Bos taurus ENDOD1 protein (ENDOD1)

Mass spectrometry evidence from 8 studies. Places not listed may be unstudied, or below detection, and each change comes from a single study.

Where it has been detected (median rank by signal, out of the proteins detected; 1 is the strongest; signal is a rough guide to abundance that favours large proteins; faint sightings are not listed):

rumen epithelium	rank 820 of 3000 (1 study)
myoblasts	rank 1200 of 4800 (1 study)
cerebral cortex	rank 800 of 1200 (1 study)
arcuate nucleus	rank 2200 of 4300 (1 study)
kidney	rank 2600 of 5200 (1 study)
granulosa cells	rank 2400 of 4100 (1 study)
MDBK cells	rank 2200 of 3100 (1 study)

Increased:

corpus luteum of German Fleckvieh dairy cows | pregnancy month 1-2 vs estrous cycle day 8-12 | 3.9× (n=8)
corpus luteum of German Fleckvieh dairy cows | pregnancy month >7 vs month 1-2 | 2.4× (n=8)